Title: C08A9.10, DUF19 domain-containing protein, Caenorhabditis elegans [Q27GT6]

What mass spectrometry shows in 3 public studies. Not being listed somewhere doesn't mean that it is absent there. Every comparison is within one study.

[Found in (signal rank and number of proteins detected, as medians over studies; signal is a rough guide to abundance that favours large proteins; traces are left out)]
  adult worm; no. 230 of 1900 (1 study)

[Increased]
  single whole adult Caenorhabditis elegans worms | adult day 10 vs adult day 1 | 47x (n=10)
  single whole adult Caenorhabditis elegans worms | adult day 5 vs adult day 1 | 9.3x (n=11)
  single whole adult Caenorhabditis elegans worms | adult day 10 vs adult day 5 | 4.8x (n=10)
  whole adult C. elegans worms | day 15 vs day 1 of adulthood, wild type | 4.7x (n=4)
  whole adult Caenorhabditis elegans worms fed E. coli HT115 | adult day 12 vs adult day 2, both control RNAi | quantified only in control day 12 (n=5)